# TG 16:0_38:8

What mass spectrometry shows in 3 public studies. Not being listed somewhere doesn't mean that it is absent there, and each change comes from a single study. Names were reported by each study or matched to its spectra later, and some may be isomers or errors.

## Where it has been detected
* T3M4 cells (Homo sapiens): 1 study
* liver (Mus musculus): 1 study
* liver tumor (Mus musculus): 1 study

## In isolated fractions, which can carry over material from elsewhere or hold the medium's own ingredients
* SH-SY5Y cells, endolysosomes (Homo sapiens): 1 study

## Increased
* liver of adult male C57BL/6N mice | high fat diet vs control diet, both PBS injected | 6.3× (n=4)